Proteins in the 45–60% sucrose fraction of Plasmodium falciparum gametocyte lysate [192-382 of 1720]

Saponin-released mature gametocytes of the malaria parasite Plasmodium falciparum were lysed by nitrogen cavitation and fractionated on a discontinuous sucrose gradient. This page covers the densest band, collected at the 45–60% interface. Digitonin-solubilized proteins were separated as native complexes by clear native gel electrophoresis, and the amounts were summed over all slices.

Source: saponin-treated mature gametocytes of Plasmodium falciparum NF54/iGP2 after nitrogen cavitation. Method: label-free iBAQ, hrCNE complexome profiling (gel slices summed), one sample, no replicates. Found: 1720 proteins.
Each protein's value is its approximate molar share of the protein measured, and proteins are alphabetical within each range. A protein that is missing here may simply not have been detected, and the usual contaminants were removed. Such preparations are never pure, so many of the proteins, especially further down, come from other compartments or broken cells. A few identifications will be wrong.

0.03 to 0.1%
gene,description
APP,Aminopeptidase P
CRT,Chloroquine resistance transporter
eIF2alpha,Eukaryotic translation initiation factor 2 subunit 1
LSM3,U6 snRNA-associated Sm-like protein LSm3
MSP2,Merozoite surface protein 2
P113,Surface protein P113
pdx1,Pyridoxal 5'-phosphate synthase subunit Pdx1
PF3D7_0103200,Nucleoside transporter 4
PF3D7_0105200,"Heptatricopeptide repeat and RAP domain-containing protein, putative"
PF3D7_0106800,Ras-related protein Rab-5C
PF3D7_0109400,Tubulin-specific chaperone A
PF3D7_0110700,"Chromatin assembly factor 1 protein WD40 domain, putative"
PF3D7_0114000,Exported protein family 1
PF3D7_0204900,"2-methoxy-6-polyprenyl-1,4-benzoquinol methylase, mitochondrial"
PF3D7_0211800,Asparagine--tRNA ligase
PF3D7_0214000,T-complex protein 1 subunit theta
PF3D7_0217100,ATP synthase subunit alpha
PF3D7_0217800,40S ribosomal protein S26
PF3D7_0303900,"Phosphatidylethanolamine-binding protein, putative"
PF3D7_0306300,Glutaredoxin
PF3D7_0306800,CCT-beta
PF3D7_0314000,"HSP20-like chaperone, putative"
PF3D7_0316800,"40S ribosomal protein S15A, putative"
PF3D7_0317600,"40S ribosomal protein S11, putative"
PF3D7_0320300,T-complex protein 1 subunit epsilon
PF3D7_0320800,ATP-dependent RNA helicase DDX6
PF3D7_0405600,"TMEM33 domain-containing protein, putative"
PF3D7_0417000,Uncharacterized protein
PF3D7_0418200,Eukaryotic translation initiation factor 3 subunit M
PF3D7_0422400,40S ribosomal protein S19
PF3D7_0424600,PRESAN domain-containing protein
PF3D7_0502400,Merozoite surface protein 8
PF3D7_0508300,Triose phosphate transporter
PF3D7_0513800,Ras-related protein Rab-1A
PF3D7_0516200,40S ribosomal protein S11
PF3D7_0517000,"60S ribosomal protein L12, putative"
PF3D7_0517300,Serine/arginine-rich splicing factor 1
PF3D7_0520000,"40S ribosomal protein S9, putative"
PF3D7_0522600,Inner membrane complex protein
PF3D7_0523300,"Cytochrome c oxidase subunit ApiCOX18, putative"
PF3D7_0524000,Karyopherin beta
PF3D7_0525100,Long-chain-fatty-acid--CoA ligase
PF3D7_0608400,Uncharacterized protein
PF3D7_0608700,T-complex protein 1 subunit zeta
PF3D7_0617800,Histone H2A
PF3D7_0618200,Uncharacterized protein
PF3D7_0619400,"Cell division cycle protein 48 homologue, putative"
PF3D7_0624000,Phosphotransferase
PF3D7_0702400,Small exported membrane protein 1
PF3D7_0706000,"Importin-7, putative"
PF3D7_0719700,"40S ribosomal protein S10, putative"
PF3D7_0723200,DUF8019 domain-containing protein
PF3D7_0723900,"RNA-binding protein, putative"
PF3D7_0807300,Ras-related protein Rab-18
PF3D7_0810300,"Protein phosphatase PPM5, putative"
PF3D7_0811200,ER membrane protein complex subunit 1
PF3D7_0813300,NPL domain-containing protein
PF3D7_0813900,"40S ribosomal protein S16, putative"
PF3D7_0820700,Oxoglutarate dehydrogenase (succinyl-transferring)
PF3D7_0823700,"Mitochondrial import receptor subunit TOM7, putative"
PF3D7_0823900,Dicarboxylate/tricarboxylate carrier
PF3D7_0826700,Receptor for activated c kinase
PF3D7_0828800,GPI-anchored micronemal antigen
PF3D7_0909600,Uncharacterized protein
PF3D7_0914200,"Phospholipid or glycerol acyltransferase, putative"
PF3D7_0926400,"Monocarboxylate transporter, putative"
PF3D7_0928000.1,"Cytochrome c oxidase subunit 6B, putative"
PF3D7_0929200,"RNA-binding protein, putative"
PF3D7_1003500,"40S ribosomal protein S20e, putative"
PF3D7_1006800,"Single-strand telomeric DNA-binding protein GBP2, putative"
PF3D7_1007200,"Rho GTPase-activating protein, putative"
PF3D7_1022500,Citrate synthase
PF3D7_1023700,Uncharacterized protein
PF3D7_1025800,Uncharacterized protein
PF3D7_1032500,Derlin
PF3D7_1034900,Methionine--tRNA ligase
PF3D7_1103100,"60S acidic ribosomal protein P1, putative"
PF3D7_1105000,Histone H4
PF3D7_1106000,RuvB-like helicase
PF3D7_1108500,Succinate--CoA ligase
PF3D7_1114100.1,Rhomboid-like protease
PF3D7_1116500,Folate transporter 2
PF3D7_1118000,Uncharacterized protein
PF3D7_1124000,"Endoplasmic reticulum oxidoreductin, putative"
PF3D7_1125500,Small nuclear ribonucleoprotein Sm D1
PF3D7_1125900,"XTBD domain-containing protein, putative"
PF3D7_1126000,Threonine--tRNA ligase
PF3D7_1127000,"Protein phosphatase, putative"
PF3D7_1127500,"Protein disulfide-isomerase, putative"
PF3D7_1129100,Parasitophorous vacuolar protein 1
PF3D7_1132200,T-complex protein 1 subunit alpha
PF3D7_1134100,Protein disulfide isomerase
PF3D7_1139900,"ER membrane protein complex subunit 8, putative"
PF3D7_1140100,V-type proton ATPase subunit F
PF3D7_1140200,Histone chaperone domain-containing protein
PF3D7_1141600,Dolichol-phosphate mannosyltransferase subunit 1
PF3D7_1204300,Eukaryotic translation initiation factor 5A
PF3D7_1205600,"Tetratricopeptide repeat protein, putative"
PF3D7_1209200,"U6 snRNA-associated Sm-like protein LSm7, putative"
PF3D7_1212000,Glutathione peroxidase
PF3D7_1212500,Glycerol-3-phosphate 1-O-acyltransferase
PF3D7_1215300,10 kDa chaperonin
PF3D7_1215900,"Serpentine receptor, putative"
PF3D7_1216200,Glycerol-3-phosphate dehydrogenase
PF3D7_1222100,Uncharacterized protein
PF3D7_1223100,cAMP-dependent protein kinase regulatory subunit
PF3D7_1224300,Polyadenylate-binding protein
PF3D7_1229500,T-complex protein 1 subunit gamma
PF3D7_1232100,60 kDa chaperonin
PF3D7_1232200,Dihydrolipoyl dehydrogenase
PF3D7_1242300,DUF7641 domain-containing protein
PF3D7_1242700,"40S ribosomal protein S17, putative"
PF3D7_1248300,BAP29/BAP31 transmembrane domain-containing protein
PF3D7_1251000,"HSP20-like chaperone, putative"
PF3D7_1302800,40S ribosomal protein S7
PF3D7_1304500,"Small heat shock protein, putative"
PF3D7_1319800,Uncharacterized protein
PF3D7_1320800,Dihydrolipoyllysine-residue succinyltransferase
PF3D7_1322000,"Nucleoside-diphosphatase, putative"
PF3D7_1323700,Glideosome associated protein with multiple membrane spans 1
PF3D7_1328300,Uncharacterized protein
PF3D7_1332900,Isoleucine--tRNA ligase
PF3D7_1338300,"Elongation factor 1-gamma, putative"
PF3D7_1341900,"V-type proton ATPase subunit D, putative"
PF3D7_1342100,Aconitate hydratase
PF3D7_1344800,Aspartate carbamoyltransferase
PF3D7_1345700,Isocitrate dehydrogenase
PF3D7_1347400,Uncharacterized protein
PF3D7_1349200,Glutamate--tRNA ligase
PF3D7_1353100,Uncharacterized protein
PF3D7_1353700,"Reactive oxygen species modulator 1, putative"
PF3D7_1358400,Uncharacterized protein
PF3D7_1362000,"Cytochrome c oxidase subunit ApiCOX24, putative"
PF3D7_1362200,RuvB-like helicase
PF3D7_1365700,"SNARE associated Golgi protein, putative"
PF3D7_1366500,Nucleoside diphosphate kinase
PF3D7_1369500,Uncharacterized protein
PF3D7_1402200,"Cytochrome c oxidase subunit ApiCOX19, putative"
PF3D7_1403700,"Translocation associated membrane protein, putative"
PF3D7_1404100,"Cytochrome c, putative"
PF3D7_1406800,Glideosome associated protein with multiple membrane spans 3
PF3D7_1408600,40S ribosomal protein S8
PF3D7_1409400,COPI associated protein
PF3D7_1409800,"CUGBP Elav-like family member 2, putative"
PF3D7_1410600,Protein-synthesizing GTPase
PF3D7_1413900,"DnaJ protein, putative"
PF3D7_1421200,40S ribosomal protein S25
PF3D7_1424100,"60S ribosomal protein L5, putative"
PF3D7_1425700,Uncharacterized protein
PF3D7_1428300,"Proliferation-associated protein 2g4, putative"
PF3D7_1430800,PhIL1 interacting protein PIP3
PF3D7_1431600,Succinate--CoA ligase
PF3D7_1433600,Signal peptidase complex subunit 1
PF3D7_1435000,"Cytochrome c oxidase assembly protein COX15, putative"
PF3D7_1441200,"60S ribosomal protein L1, putative"
PF3D7_1451800,Sortilin
PF3D7_1460300,60S ribosomal protein L29
PF3D7_1462600,Uncharacterized protein
PF3D7_1465900,40S ribosomal protein S3
PF3D7_1466800,NOC3p domain-containing protein
PF3D7_1468700,RNA helicase
PF3D7_1470400,Mitochondrial pyruvate carrier
PF3D7_1470900,Proteasome subunit beta
PF3D7_1471200,"Inorganic anion exchanger, inorganic anion antiporter"
PF3D7_1472600,Protein disulfide-isomerase
PF3D7_1474900,"Trailer hitch homolog, putative"
PF92,Merozoite surface protein P92
PFD0725c,ATPase ASNA1 homolog
Pfn,Profilin
PFS38,Merozoite surface protein P38
PIMMS43,Ookinete surface protein PIMMS43
PLSCR,Phospholipid scramblase
PMII,Plasmepsin II
RPS12,Small ribosomal subunit protein eS12
RPS2,Small ribosomal subunit protein uS2
SHMT,Serine hydroxymethyltransferase
SODB,Superoxide dismutase [Fe]
TPI,Triosephosphate isomerase

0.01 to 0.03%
gene,name
coI,Cytochrome c oxidase subunit 1
PCNA1,Proliferating cell nuclear antigen 1
PF3D7_0108800,"Mitochondrial carrier protein, putative"
PF3D7_0204200,Uncharacterized protein
PF3D7_0307200,"60S ribosomal protein L7, putative"
PF3D7_0925900,"Parasitophorous vacuolar protein 5, putative"
PF3D7_1109900,60S ribosomal protein L36
PF3D7_1113300,"UDP-galactose transporter, putative"
PF3D7_1118300,"Insulinase, putative"
PF3D7_1401800,Choline kinase
PF3D7_1414000,"26S proteasome regulatory subunit RPN13, putative"
PF3D7_1435400,ER membrane protein complex subunit 4
TCTP,Translationally-controlled tumor protein homolog